**NMT2 Glycylpeptide N-tetradecanoyltransferase in Cavia porcellus**

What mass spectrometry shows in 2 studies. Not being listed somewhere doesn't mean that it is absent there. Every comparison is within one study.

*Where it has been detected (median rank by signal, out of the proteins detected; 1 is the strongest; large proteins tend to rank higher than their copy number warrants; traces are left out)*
  choroid — #2300 of 6700 (1 study)
  retina — #2600 of 6600 (1 study)
  sclera — #3600 of 6100 (1 study)

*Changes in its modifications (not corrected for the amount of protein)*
  S162 phosphorylation (XP_023416958.1): aortic constriction plus isoproterenol heart failure vs sham control [left ventricle free wall of guinea pig hearts]: 1.4× higher (n=4)